**Aspartate-semialdehyde dehydrogenase (asd), Bordetella pertussis**

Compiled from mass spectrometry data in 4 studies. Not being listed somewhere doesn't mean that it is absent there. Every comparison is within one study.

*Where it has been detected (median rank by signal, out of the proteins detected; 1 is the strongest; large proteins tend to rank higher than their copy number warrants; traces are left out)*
  cultured cells; no. 97 of 1500 (4 studies, 49 to 340)

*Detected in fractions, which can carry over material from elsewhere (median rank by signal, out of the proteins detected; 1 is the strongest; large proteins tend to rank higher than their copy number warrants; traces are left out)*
  cultured cells, culture medium; no. 62 of 710 (1 study)

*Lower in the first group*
  Bordetella pertussis Tohama I cultured in Steiner-Scholte medium; hfq deletion vs wild type, both in iron-replete medium: 1.6x (n=4)